== SIRPG Signal-regulatory protein gamma in Homo sapiens [Q9P1W8] ==

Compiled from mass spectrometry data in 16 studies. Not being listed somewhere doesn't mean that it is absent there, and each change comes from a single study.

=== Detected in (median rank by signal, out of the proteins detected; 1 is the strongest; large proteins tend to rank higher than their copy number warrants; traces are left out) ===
temporal lobe | rank 1200 of 3800 (1 study)
parietal cortex | rank 1300 of 3700 (1 study)
occipital cortex | rank 1400 of 3800 (1 study)
CD4+ T cells | rank 2200 of 7700 (2 studies, 1800 to 2500)
CD8+ T cells | rank 1500 of 2900 (1 study)
cerebellum | rank 2000 of 3900 (1 study)
CD4+CCR6+ T cells | rank 2900 of 5000 (1 study)
CD8+ CAR-T cells | rank 3500 of 6400 (1 study)
T cells | rank 3400 of 5400 (1 study)
Jurkat cells | rank 5300 of 7700 (1 study)

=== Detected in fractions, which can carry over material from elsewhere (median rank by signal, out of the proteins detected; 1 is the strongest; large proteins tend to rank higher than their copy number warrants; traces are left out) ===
Jurkat cells, SMA-resistant membranes | rank 63 of 1500 (1 study)
middle frontal gyrus, membranes | rank 200 of 1700 (1 study)
ARH-77 cells, cell surface | rank 540 of 2500 (1 study)
P493-6 cells, membranes | rank 720 of 2700 (1 study)
EBV B lymphoblastoid cells, cell surface | rank 750 of 2700 (1 study)

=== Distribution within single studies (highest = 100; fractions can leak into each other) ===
EBV B lymphoblastoid cells cell surface 100
MOLT-17 cells 100, TALL-104 cells 93, MOLT-16 cells 71, COG-LL-317 cells 48, down to COG-LL-394h cells 1

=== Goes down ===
IL-2 expanded human MAIT cells isolated from blood and cultured | stimulation (anti-CD3/CD28, IL-12, IL-18, 18 h) vs IL-2 only | 1.7× (n=4)

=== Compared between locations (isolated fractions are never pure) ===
Homo sapiens CD4+ T cells | membrane/organelle fraction vs cytosol, resting cells | 3.1× higher (n=3)
extracellular vesicles from conditioned medium of human Jurkat cells | 100,000 g pellet vs 10,000 g pellet | 2.4× higher (n=3)
Homo sapiens cell surface | RS4;11 B-ALL cells vs EBV B lymphoblastoid cells | quantified only in EBV B cells (n=3)